Title: Plasma membrane proteome of mouse CAR T cells [1-278 of 6121]

Surface-membrane proteins were isolated from cultured mouse chimeric antigen receptor (CAR) T cells with a commercial plasma membrane enrichment kit and measured by label-free DIA mass spectrometry. The cells came from a study of SPTBN2, a non-erythroid beta-spectrin that links membrane proteins to the cortical cytoskeleton and was proposed to keep inhibitory receptors such as BTLA at the T-cell surface. The experiment had two groups of CAR T cells whose identities are not stated, so this page pools both.

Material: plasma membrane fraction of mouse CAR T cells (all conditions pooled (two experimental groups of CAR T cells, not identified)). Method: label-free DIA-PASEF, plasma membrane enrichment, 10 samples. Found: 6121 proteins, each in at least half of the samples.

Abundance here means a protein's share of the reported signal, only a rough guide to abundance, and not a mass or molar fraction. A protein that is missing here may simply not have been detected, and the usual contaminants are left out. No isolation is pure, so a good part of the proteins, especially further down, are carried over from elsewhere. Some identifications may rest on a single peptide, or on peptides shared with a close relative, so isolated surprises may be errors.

Ptprc (Receptor-type tyrosine-protein phosphatase C): 24000 ppm, usual location: cell membrane and membrane raft; Itgal (Integrin alpha-L): 23000 ppm, usual location: cell membrane; H2-K1 (H-2 class I histocompatibility antigen, K-B alpha chain): 21000 ppm, usual location: membrane; Actb (Actin, cytoplasmic 1): 16000 ppm, usual location: cytoplasm and cytoskeleton; Itgb2 (Integrin beta-2): 14000 ppm, usual location: cell membrane and membrane raft; Bsg (Basigin): 14000 ppm, usual location: cell membrane and photoreceptor inner segment; H2-D1 (H-2 class I histocompatibility antigen, D-B alpha chain): 12000 ppm, usual location: membrane; Hsp90b1 (Endoplasmin): 12000 ppm, usual location: endoplasmic reticulum and sarcoplasmic reticulum lumen; Slc3a2 (Amino acid transporter heavy chain SLC3A2): 11000 ppm, usual location: apical cell membrane and cell membrane; Hspa5 (Endoplasmic reticulum chaperone BiP): 11000 ppm, usual location: endoplasmic reticulum and melanosome; Tfrc (Transferrin receptor protein 1): 9600 ppm, usual location: cell membrane and melanosome; Vim (Vimentin): 9400 ppm, usual location: cytoplasm and cytoskeleton; Sema4d (Semaphorin-4D): 9100 ppm, usual location: cell membrane; Pdia3 (Protein disulfide-isomerase A3): 9000 ppm, usual location: endoplasmic reticulum and melanosome; Rps27a (Ubiquitin-ribosomal protein eS31 fusion protein): 8200 ppm, usual location: cytoplasm and nucleus; Hspd1 (60 kDa heat shock protein, mitochondrial): 8200 ppm, usual location: mitochondrion; Slc7a5 (Large neutral amino acids transporter small subunit 1): 6200 ppm, usual location: apical cell membrane and cell membrane; Actg1 (Actin, cytoplasmic 2): 6200 ppm, usual location: cytoplasm and cytoskeleton; Tuba1b (Tubulin alpha-1B chain): 6000 ppm, usual location: cytoplasm and cytoskeleton.
Ptprcap (Protein tyrosine phosphatase receptor type C-associated protein): 5600 ppm, usual location: membrane; Hsp90ab1 (Heat shock protein HSP 90-beta): 5500 ppm, usual location: cytoplasm and melanosome; Thy1 (Thy-1 membrane glycoprotein): 5500 ppm, usual location: cell membrane; Hspa8 (Heat shock cognate 71 kDa protein): 5500 ppm, usual location: cytoplasm and melanosome; Cd247 (T-cell surface glycoprotein CD3 zeta chain): 5400 ppm, usual location: cell membrane; Cd48 (CD48 antigen): 5400 ppm, usual location: cell membrane and membrane raft; Slc16a3 (Monocarboxylate transporter 4): 5100 ppm, usual location: cell membrane and basolateral cell membrane; Cd8b (T-cell surface glycoprotein CD8 beta chain): 4900 ppm, usual location: membrane; Atp1b3 (Sodium/potassium-transporting ATPase subunit beta-3): 4800 ppm, usual location: apical cell membrane and basolateral cell membrane; Cd44 (CD44 antigen): 4600 ppm, usual location: cell membrane and cell projection; Gapdh (Glyceraldehyde-3-phosphate dehydrogenase): 4500 ppm, usual location: cytoplasm and cytosol; Emb (Embigin): 4500 ppm, usual location: cell membrane and synapse; Spn (Leukosialin): 4500 ppm, usual location: membrane and cell projection; Mdh2 (Malate dehydrogenase, mitochondrial): 4400 ppm, usual location: mitochondrion; B2m (Beta-2-microglobulin): 4300 ppm, usual location: secreted; Atp1a1 (Sodium/potassium-transporting ATPase subunit alpha-1): 4100 ppm, usual location: cell membrane and basolateral cell membrane; Sema4a (Semaphorin-4A): 4100 ppm, usual location: cell membrane; Hspe1 (10 kDa heat shock protein, mitochondrial): 4100 ppm, usual location: mitochondrion; Eef1a1 (Elongation factor 1-alpha 1): 4000 ppm, usual location: cytoplasm and nucleus.
Shmt2 (Serine hydroxymethyltransferase, mitochondrial): 4000 ppm, usual location: mitochondrion and cytoplasm; Slc7a6 (Y+L amino acid transporter 2): 4000 ppm, usual location: cell membrane; Cd47 (Leukocyte surface antigen CD47): 3900 ppm, usual location: cell membrane; Atp5f1b (ATP synthase F(1) complex catalytic subunit beta, mitochondrial): 3900 ppm, usual location: mitochondrion; Canx (Calnexin): 3800 ppm, usual location: endoplasmic reticulum and mitochondrion; Atp5f1a (ATP synthase F(1) complex subunit alpha, mitochondrial): 3800 ppm, usual location: mitochondrion and cell membrane; Cd8a (T-cell surface glycoprotein CD8 alpha chain): 3700 ppm, usual location: cell membrane; P4hb (Protein disulfide-isomerase): 3600 ppm, usual location: endoplasmic reticulum and melanosome; Tubb4b (Tubulin beta-4B chain): 3500 ppm, usual location: cytoplasm and cytoskeleton; Il2ra (Interleukin-2 receptor subunit alpha): 3500 ppm, usual location: membrane; Got2 (Aspartate aminotransferase, mitochondrial): 3400 ppm, usual location: mitochondrion and cell membrane; Itgav (Integrin alpha-V): 3400 ppm, usual location: cell membrane and cell junction; Itgb3 (Integrin beta-3): 3300 ppm, usual location: cell membrane and cell projection; Slc16a1 (Monocarboxylate transporter 1): 3300 ppm, usual location: cell membrane and basolateral cell membrane; Cd69 (Early activation antigen CD69): 3200 ppm, usual location: cell membrane; Cr1l (Complement component receptor 1-like protein): 3200 ppm, usual location: membrane; Icam1 (Intercellular adhesion molecule 1): 3200 ppm, usual location: membrane; Eno1 (Alpha-enolase): 3100 ppm, usual location: cytoplasm and cell membrane; Gnai2 (Guanine nucleotide-binding protein G(i) subunit alpha-2): 3000 ppm, usual location: cytoplasm and cytoskeleton.
Hyou1 (Hypoxia up-regulated protein 1): 3000 ppm, usual location: endoplasmic reticulum; Myh9 (Myosin-9): 2900 ppm, usual location: cytoplasm and cytoskeleton; Actbl2 (Beta-actin-like protein 2): 2900 ppm, usual location: cytoplasm and cytoskeleton; Alcam (CD166 antigen): 2900 ppm, usual location: cell membrane and cell projection; Cfl1 (Cofilin-1): 2800 ppm, usual location: nucleus and cytoplasm; Krt20 (Keratin, type I cytoskeletal 20): 2800 ppm; Esyt1 (Extended synaptotagmin-1): 2800 ppm, usual location: endoplasmic reticulum and cell membrane; Calr (Calreticulin): 2700 ppm, usual location: endoplasmic reticulum and cytoplasm; Tnfrsf18 (Tumor necrosis factor receptor superfamily member 18): 2700 ppm, usual location: cell membrane and secreted; H2-Q7 (H-2 class I histocompatibility antigen, Q7 alpha chain): 2700 ppm, usual location: membrane; Entpd1 (Ectonucleoside triphosphate diphosphohydrolase 1): 2700 ppm, usual location: membrane and caveola; Pdia4 (Protein disulfide-isomerase A4): 2700 ppm, usual location: endoplasmic reticulum and melanosome; Slamf7 (SLAM family member 7): 2700 ppm, usual location: membrane; Lilrb4a (Leukocyte immunoglobulin-like receptor subfamily B member 4A): 2600 ppm, usual location: cell membrane; Capzb (F-actin-capping protein subunit beta): 2600 ppm, usual location: cytoplasm and cytoskeleton; Hspa9 (Stress-70 protein, mitochondrial): 2600 ppm, usual location: mitochondrion and nucleus; Tubb5 (Tubulin beta-5 chain): 2600 ppm, usual location: cytoplasm and cytoskeleton; Eef2 (Elongation factor 2): 2500 ppm, usual location: cytoplasm and nucleus; Eif4a2 (Eukaryotic initiation factor 4A-II): 2500 ppm.
Pkm (Pyruvate kinase PKM): 2400 ppm, usual location: cytoplasm and nucleus; Ganab (Neutral alpha-glucosidase AB): 2400 ppm, usual location: endoplasmic reticulum and Golgi; Pdia6 (Protein disulfide-isomerase A6): 2400 ppm, usual location: endoplasmic reticulum and cell membrane; Aco2 (Aconitate hydratase, mitochondrial): 2300 ppm, usual location: mitochondrion; Dpp4 (Dipeptidyl peptidase 4): 2300 ppm, usual location: secreted and cell membrane; H2ac20/Hist2h2aa1 (Histone H2A type 2-C): 2300 ppm, usual location: nucleus and chromosome; Slc25a5 (ADP/ATP translocase 2): 2200 ppm, usual location: mitochondrion and membrane; P01851 (T-cell receptor beta-2 chain C region): 2200 ppm, usual location: membrane; Itgb1 (Integrin beta-1): 2200 ppm, usual location: cell membrane and cell projection; Prkcsh (Glucosidase 2 subunit beta): 2200 ppm, usual location: endoplasmic reticulum; Tnfrsf8 (Tumor necrosis factor receptor superfamily member 8): 2100 ppm, usual location: cell membrane; Prdx1 (Peroxiredoxin-1): 2100 ppm, usual location: cytoplasm; Ldha (L-lactate dehydrogenase A chain): 2100 ppm, usual location: cytoplasm; Cs (Citrate synthase, mitochondrial): 2100 ppm, usual location: mitochondrion; Ero1a (ERO1-like protein alpha): 2100 ppm, usual location: endoplasmic reticulum and Golgi; Kpnb1 (Importin subunit beta-1): 2000 ppm, usual location: cytoplasm and nucleus; Npm1 (Nucleophosmin): 2000 ppm, usual location: nucleus and nucleolus; Acadl (Long-chain specific acyl-CoA dehydrogenase, mitochondrial): 1900 ppm, usual location: mitochondrion; Prdx3 (Thioredoxin-dependent peroxide reductase, mitochondrial): 1800 ppm, usual location: mitochondrion and cytoplasm.
Lcp1 (Plastin-2): 1800 ppm, usual location: cytoplasm and cytoskeleton; Havcr2 (Hepatitis A virus cellular receptor 2 homolog): 1800 ppm, usual location: membrane and cell junction; Fasn (Fatty acid synthase): 1800 ppm, usual location: cytoplasm and melanosome; Rac1 (Ras-related C3 botulinum toxin substrate 1): 1800 ppm, usual location: cell membrane and melanosome; Ppib (Peptidyl-prolyl cis-trans isomerase B): 1700 ppm, usual location: endoplasmic reticulum and melanosome; Cyb5b (Cytochrome b5 type B): 1700 ppm, usual location: mitochondrion; Erap1 (Endoplasmic reticulum aminopeptidase 1): 1700 ppm, usual location: endoplasmic reticulum; Anxa6 (Annexin A6): 1700 ppm, usual location: cytoplasm and melanosome; Rap1a (Ras-related protein Rap-1A): 1600 ppm, usual location: cell membrane and cell junction; Ltn1 (E3 ubiquitin-protein ligase listerin): 1500 ppm, usual location: cytoplasm and cytosol; Capza1 (F-actin-capping protein subunit alpha-1): 1500 ppm, usual location: cytoplasm and cytoskeleton; Tpi1 (Triosephosphate isomerase): 1500 ppm, usual location: cytoplasm; Hnrnpf (Heterogeneous nuclear ribonucleoprotein F): 1500 ppm, usual location: nucleus and nucleoplasm; Cd2 (T-cell surface antigen CD2): 1500 ppm, usual location: cell membrane; Cd244 (Natural killer cell receptor 2B4): 1500 ppm, usual location: membrane and cell membrane; Anp32b (Acidic leucine-rich nuclear phosphoprotein 32 family member B): 1500 ppm, usual location: nucleus; Uggt1 (UDP-glucose:glycoprotein glucosyltransferase 1): 1500 ppm, usual location: endoplasmic reticulum; Rab5c (Ras-related protein Rab-5C): 1400 ppm, usual location: cell membrane and early endosome membrane; Nptn (Neuroplastin): 1400 ppm, usual location: cell membrane and postsynaptic density.
H1-3 (Histone H1.3): 1400 ppm, usual location: nucleus and chromosome; Sepsecs (O-phosphoseryl-tRNA(Sec) selenium transferase): 1400 ppm, usual location: cytoplasm; Tpm3 (Tropomyosin alpha-3 chain): 1400 ppm, usual location: cytoplasm and cytoskeleton; Slc2a1 (Solute carrier family 2, facilitated glucose transporter member 1): 1400 ppm, usual location: cell membrane and photoreceptor inner segment; Cltc (Clathrin heavy chain 1): 1400 ppm, usual location: cytoplasmic vesicle membrane and membrane; Eif4a1 (Eukaryotic initiation factor 4A-I): 1300 ppm, usual location: cytoplasm and perinuclear region; Ly9 (T-lymphocyte surface antigen Ly-9): 1300 ppm, usual location: membrane and cell membrane; Slc44a2 (Choline transporter-like protein 2): 1300 ppm, usual location: cell membrane and mitochondrion; Atp2a2 (Sarcoplasmic/endoplasmic reticulum calcium ATPase 2): 1300 ppm, usual location: endoplasmic reticulum and sarcoplasmic reticulum membrane; Hm13 (Signal peptide peptidase): 1300 ppm, usual location: endoplasmic reticulum and membrane; Actn1 (Alpha-actinin-1): 1300 ppm, usual location: cytoplasm and cytoskeleton; Atp1a2 (Sodium/potassium-transporting ATPase subunit alpha-2): 1300 ppm, usual location: membrane and cell membrane; Fh (Fumarate hydratase, mitochondrial): 1300 ppm, usual location: mitochondrion and cytoplasm; Lag3 (Lymphocyte activation gene 3 protein): 1200 ppm, usual location: cell membrane and secreted; Ifng (Interferon gamma): 1200 ppm, usual location: secreted; Rab1a (Ras-related protein Rab-1A): 1200 ppm, usual location: Golgi and endoplasmic reticulum; Ermp1 (Endoplasmic reticulum metallopeptidase 1): 1200 ppm, usual location: endoplasmic reticulum; Cd6 (T-cell differentiation antigen CD6): 1200 ppm, usual location: cell membrane; P01648 (Ig kappa chain V-V region HP 91A3): 1200 ppm.
Erp29 (Endoplasmic reticulum resident protein 29): 1100 ppm, usual location: endoplasmic reticulum and melanosome; Ldlr (Low-density lipoprotein receptor): 1100 ppm, usual location: cell membrane and membrane; Ncstn (Nicastrin): 1100 ppm, usual location: membrane and cytoplasmic vesicle membrane; Cd3d (T-cell surface glycoprotein CD3 delta chain): 1100 ppm, usual location: membrane; iRT_Peptides_Fusion: 1100 ppm; Myo1g (Unconventional myosin-Ig): 1100 ppm, usual location: cell membrane and cell projection; Rab7a (Ras-related protein Rab-7a): 1100 ppm, usual location: cytoplasmic vesicle and phagosome membrane; H2bc7/H2bc9/H2bc4/… (Histone H2B type 1-F/J/L): 1100 ppm, usual location: nucleus and chromosome; Myl12b (Myosin regulatory light chain 12B): 1100 ppm; Rab8a (Ras-related protein Rab-8A): 1100 ppm, usual location: cell membrane and Golgi; Ly75 (Lymphocyte antigen 75): 1100 ppm, usual location: membrane; H4c1 (Histone H4): 1100 ppm, usual location: nucleus and chromosome; Slc2a3 (Solute carrier family 2, facilitated glucose transporter member 3): 1100 ppm, usual location: cell membrane and perikaryon; Gzma (Granzyme A): 1100 ppm, usual location: secreted and cytoplasmic granule; Phgdh (D-3-phosphoglycerate dehydrogenase): 1000 ppm; Lnpep (Leucyl-cystinyl aminopeptidase): 1000 ppm, usual location: cell membrane and endomembrane system; Tubb2a (Tubulin beta-2A chain): 1000 ppm, usual location: cytoplasm and cytoskeleton; Grpel1 (GrpE protein homolog 1, mitochondrial): 1000 ppm, usual location: mitochondrion; Lonp1 (Lon protease homolog, mitochondrial): 1000 ppm, usual location: mitochondrion.
Ywhab (14-3-3 protein beta/alpha): 1000 ppm, usual location: cytoplasm and melanosome; Rab10 (Ras-related protein Rab-10): 1000 ppm, usual location: cytoplasmic vesicle membrane and Golgi; Adgre5 (Adhesion G protein-coupled receptor E5): 1000 ppm, usual location: cell membrane and secreted; Cd84 (SLAM family member 5): 990 ppm, usual location: cell membrane; Cd27 (CD27 antigen): 980 ppm, usual location: cell membrane; Ifngr1 (Interferon gamma receptor 1): 970 ppm, usual location: cell membrane; Cd5 (T-cell surface glycoprotein CD5): 970 ppm, usual location: cell membrane; Coro1a (Coronin-1A): 950 ppm, usual location: cytoplasm and cytoskeleton; Sit1 (Signaling threshold-regulating transmembrane adapter 1): 940 ppm, usual location: cell membrane; Mthfd1l (Monofunctional C1-tetrahydrofolate synthase, mitochondrial): 940 ppm, usual location: mitochondrion; Lrpprc (Leucine-rich PPR motif-containing protein, mitochondrial): 930 ppm, usual location: mitochondrion and nucleus; Oat (Ornithine aminotransferase, mitochondrial): 930 ppm, usual location: mitochondrion; Sdha (Succinate dehydrogenase [ubiquinone] flavoprotein subunit, mitochondrial): 920 ppm, usual location: mitochondrion; Igtp (Immunity-related GTPase family M protein 3): 920 ppm, usual location: endoplasmic reticulum and cytoplasmic vesicle membrane; Rps9 (Small ribosomal subunit protein uS4): 920 ppm, usual location: cytoplasm and nucleus; Tuba4a (Tubulin alpha-4A chain): 910 ppm, usual location: cytoplasm and cytoskeleton; M6pr (Cation-dependent mannose-6-phosphate receptor): 900 ppm, usual location: lysosome; Cd226 (CD226 antigen): 900 ppm, usual location: cell membrane; Kpna2 (Importin subunit alpha-1): 900 ppm, usual location: cytoplasm and nucleus.
Acaca (Acetyl-CoA carboxylase 1): 890 ppm, usual location: cytoplasm and cytosol; Evi2b (Protein EVI2B): 880 ppm, usual location: membrane; Dld (Dihydrolipoyl dehydrogenase, mitochondrial): 880 ppm, usual location: mitochondrion and nucleus; Selplg (P-selectin glycoprotein ligand 1): 880 ppm, usual location: cell membrane; Igf2r (Cation-independent mannose-6-phosphate receptor): 870 ppm, usual location: Golgi and endosome membrane; Rack1 (Small ribosomal subunit protein RACK1): 870 ppm, usual location: cell membrane and cytoplasm; Ppia (Peptidyl-prolyl cis-trans isomerase A): 860 ppm, usual location: cytoplasm and secreted; Glud1 (Glutamate dehydrogenase 1, mitochondrial): 860 ppm, usual location: mitochondrion and endoplasmic reticulum; Gpd2 (Glycerol-3-phosphate dehydrogenase, mitochondrial): 840 ppm, usual location: mitochondrion; Cd96 (T-cell surface protein tactile): 840 ppm, usual location: membrane; Ly6c2 (Lymphocyte antigen 6C2): 840 ppm, usual location: cell membrane; Slc39a14 (Metal cation symporter ZIP14): 830 ppm, usual location: cell membrane and apical cell membrane; Bsn (Protein bassoon): 820 ppm, usual location: cytoplasm and presynaptic active zone; Rab37 (Ras-related protein Rab-37): 820 ppm, usual location: cytoplasmic vesicle and cell projection; Ipo5 (Importin-5): 820 ppm, usual location: cytoplasm and nucleus; Krt18 (Keratin, type I cytoskeletal 18): 820 ppm, usual location: nucleus and cytoplasm; Nucb1 (Nucleobindin-1): 810 ppm, usual location: Golgi and cytoplasm; Vdac2 (Non-selective voltage-gated ion channel VDAC2): 810 ppm, usual location: mitochondrion and membrane; Slc25a3 (Solute carrier family 25 member 3): 810 ppm, usual location: mitochondrion.
Calu (Calumenin): 800 ppm, usual location: endoplasmic reticulum and Golgi; Trap1 (Heat shock protein 75 kDa, mitochondrial): 800 ppm, usual location: mitochondrion; Tufm (Elongation factor Tu, mitochondrial): 790 ppm, usual location: mitochondrion; Eef1g (Elongation factor 1-gamma): 790 ppm; Spcs2 (Signal peptidase complex subunit 2): 780 ppm, usual location: endoplasmic reticulum; Cd99 (CD99 antigen): 780 ppm, usual location: membrane; Cad (Multifunctional protein CAD): 780 ppm, usual location: cytoplasm and nucleus; Ddx3x (ATP-dependent RNA helicase DDX3X): 780 ppm, usual location: cell membrane and nucleus; Hnrnpk (Heterogeneous nuclear ribonucleoprotein K): 770 ppm, usual location: cytoplasm and nucleus; Gcn1 (Stalled ribosome sensor GCN1): 760 ppm, usual location: cytoplasm; Slc1a5 (Neutral amino acid transporter B(0)): 760 ppm, usual location: cell membrane and melanosome; Cyb5r3 (NADH-cytochrome b5 reductase 3): 750 ppm, usual location: endoplasmic reticulum and mitochondrion; Actr2 (Actin-related protein 2): 750 ppm, usual location: cytoplasm and cytoskeleton; Rpn1 (Dolichyl-diphosphooligosaccharide--protein glycosyltransferase subunit 1): 750 ppm, usual location: endoplasmic reticulum; Pfkp (ATP-dependent 6-phosphofructokinase, platelet type): 750 ppm, usual location: cytoplasm; Glipr2 (Golgi-associated plant pathogenesis-related protein 1): 740 ppm, usual location: Golgi; Cd28 (T-cell-specific surface glycoprotein CD28): 730 ppm, usual location: cell membrane; Slc7a1 (High affinity cationic amino acid transporter 1): 730 ppm, usual location: cell membrane; Eftud2 (116 kDa U5 small nuclear ribonucleoprotein component): 730 ppm, usual location: nucleus.
Acat1 (Acetyl-CoA acetyltransferase, mitochondrial): 720 ppm, usual location: mitochondrion; P4ha1 (Prolyl 4-hydroxylase subunit alpha-1): 720 ppm, usual location: endoplasmic reticulum; Myl6 (Myosin light polypeptide 6): 720 ppm; Manf (Mesencephalic astrocyte-derived neurotrophic factor): 720 ppm, usual location: secreted and endoplasmic reticulum; Slc29a1 (Equilibrative nucleoside transporter 1): 700 ppm, usual location: basolateral cell membrane and apical cell membrane; Rab14 (Ras-related protein Rab-14): 700 ppm, usual location: recycling endosome and early endosome membrane; Tnfrsf9 (Tumor necrosis factor receptor superfamily member 9): 700 ppm, usual location: cell membrane; Tagln2 (Transgelin-2): 700 ppm; Erp44 (Endoplasmic reticulum resident protein 44): 700 ppm, usual location: endoplasmic reticulum; Actn4 (Alpha-actinin-4): 690 ppm, usual location: nucleus and cytoplasm; Npy5r (Neuropeptide Y receptor type 5): 690 ppm, found in 8 of 10, usual location: cell membrane; Tap1 (Antigen peptide transporter 1): 690 ppm, usual location: endoplasmic reticulum; Ppm1g (Protein phosphatase 1G): 690 ppm, usual location: nucleus and membrane; Dnajb11 (DnaJ homolog subfamily B member 11): 690 ppm, usual location: endoplasmic reticulum; Atp5f1c (ATP synthase F(1) complex subunit gamma, mitochondrial): 680 ppm, usual location: mitochondrion; Rab2a (Ras-related protein Rab-2A): 680 ppm, usual location: endoplasmic reticulum and melanosome; Ncl (Nucleolin): 680 ppm, usual location: nucleus and nucleolus; Trac (T-cell receptor alpha chain constant): 680 ppm, usual location: cell membrane; Syngr2 (Synaptogyrin-2): 670 ppm, usual location: cytoplasmic vesicle membrane and cytoplasmic vesicle.
Ly6e (Lymphocyte antigen 6E): 670 ppm, usual location: cell membrane; Ptpn1 (Tyrosine-protein phosphatase non-receptor type 1): 670 ppm, usual location: endoplasmic reticulum; Ly6a (Lymphocyte antigen 6A-2/6E-1): 670 ppm, usual location: cell membrane; Itga6 (Integrin alpha-6): 660 ppm, usual location: cell membrane; H2-T23 (H-2 class I histocompatibility antigen, D-37 alpha chain): 660 ppm, usual location: membrane; Rangap1 (Ran GTPase-activating protein 1): 660 ppm, usual location: cytoplasm and nucleus; Crlf2 (Cytokine receptor-like factor 2): 660 ppm, usual location: cell membrane and secreted; Gls (Glutaminase kidney isoform, mitochondrial): 650 ppm, usual location: mitochondrion and cytoplasm; Rab11b (Ras-related protein Rab-11B): 650 ppm, usual location: recycling endosome membrane and cytoplasmic vesicle; Gzmb (Granzyme B(G,H)): 650 ppm, usual location: secreted and cytolytic granule; Uqcrc1 (Cytochrome b-c1 complex subunit 1, mitochondrial): 640 ppm, usual location: mitochondrion; Oxct1 (Succinyl-CoA:3-ketoacid coenzyme A transferase 1, mitochondrial): 640 ppm, usual location: mitochondrion; Cd82 (CD82 antigen): 640 ppm, usual location: cell membrane and cytoplasmic vesicle; Gnb2 (Guanine nucleotide-binding protein G(I)/G(S)/G(T) subunit beta-2): 630 ppm, usual location: cytoplasm and perinuclear region; Hsp90aa1 (Heat shock protein HSP 90-alpha): 630 ppm, usual location: nucleus and cytoplasm; Rps3 (Small ribosomal subunit protein uS3): 630 ppm, usual location: cytoplasm and nucleus; Slc38a1 (Sodium-coupled neutral amino acid symporter 1): 620 ppm, usual location: cell membrane; Atp5po (ATP synthase peripheral stalk subunit OSCP, mitochondrial): 620 ppm, usual location: mitochondrion; Abcc1 (Multidrug resistance-associated protein 1): 620 ppm, usual location: cell membrane and basolateral cell membrane.
Atp2a3 (Sarcoplasmic/endoplasmic reticulum calcium ATPase 3): 620 ppm, usual location: endoplasmic reticulum and sarcoplasmic reticulum membrane; Eif4b (Eukaryotic translation initiation factor 4B): 620 ppm; Cyb5a (Cytochrome b5): 620 ppm, usual location: endoplasmic reticulum and microsome membrane; Lgals1 (Galectin-1): 610 ppm, usual location: secreted and extracellular space; Polr2a (DNA-directed RNA polymerase II subunit RPB1): 610 ppm, usual location: nucleus and cytoplasm; Rab6a (Ras-related protein Rab-6A): 600 ppm, usual location: Golgi and cytoplasmic vesicle; Rap1b (Ras-related protein Rap-1b): 600 ppm, usual location: cell membrane and cytoplasm; Lman2 (Vesicular integral-membrane protein VIP36): 600 ppm, usual location: Golgi; H2-Ab1 (H-2 class II histocompatibility antigen, A beta chain): 590 ppm, usual location: membrane; Dnajc3 (DnaJ homolog subfamily C member 3): 590 ppm, usual location: endoplasmic reticulum; Cdc42 (Cell division control protein 42 homolog): 590 ppm, usual location: cell membrane and midbody; Sod2 (Superoxide dismutase [Mn], mitochondrial): 590 ppm, usual location: mitochondrion; Hmox2 (Heme oxygenase 2): 580 ppm, usual location: microsome membrane and endoplasmic reticulum; Tapbp (Tapasin): 580 ppm, usual location: endoplasmic reticulum; Notch1 (Neurogenic locus notch homolog protein 1): 570 ppm, usual location: cell membrane and late endosome membrane; Ifitm3 (Interferon-induced transmembrane protein 3): 570 ppm, usual location: cell membrane and late endosome membrane; Tmed10 (Transmembrane emp24 domain-containing protein 10): 570 ppm, usual location: endoplasmic reticulum and Golgi; Cox6b1 (Cytochrome c oxidase subunit 6B1): 570 ppm, usual location: mitochondrion; Actr3 (Actin-related protein 3): 570 ppm, usual location: cytoplasm and cytoskeleton.
Acaa2 (3-ketoacyl-CoA thiolase, mitochondrial): 570 ppm, usual location: mitochondrion; Cd93 (Complement component C1q receptor): 570 ppm, usual location: cell membrane; P01643 (Ig kappa chain V-V region MOPC 173): 570 ppm; Me2 (NAD-dependent malic enzyme, mitochondrial): 560 ppm, usual location: mitochondrion; Pfn1 (Profilin-1): 560 ppm, usual location: cytoplasm and cytoskeleton; Lss (Lanosterol synthase): 560 ppm, usual location: endoplasmic reticulum; Hnrnpa2b1 (Heterogeneous nuclear ribonucleoproteins A2/B1): 560 ppm, usual location: nucleus and nucleoplasm; Aldh18a1 (Delta-1-pyrroline-5-carboxylate synthase): 560 ppm, usual location: mitochondrion; Stat1 (Signal transducer and activator of transcription 1): 560 ppm, usual location: cytoplasm and nucleus; Rps4x (Small ribosomal subunit protein eS4): 560 ppm, usual location: cytoplasm and nucleus; Ltb4r (Leukotriene B4 receptor 1): 560 ppm, usual location: cell membrane; Emp3 (Epithelial membrane protein 3): 550 ppm, usual location: membrane.

The most abundant proteins are hallmark leukocyte and T-cell surface molecules: CD45 (Ptprc) and its associated protein, the LFA-1 integrin chains Itgal and Itgb2, MHC class I heavy chains with beta-2-microglobulin, CD8 alpha and beta, CD3 zeta, and the activation marker CD25 (Il2ra). Nutrient transporters typical of activated T cells (Slc3a2, Slc7a5, Tfrc, Slc16a3) also rank high. ER chaperones, mitochondrial proteins and cytoskeletal proteins near the top show that the membrane enrichment is partial.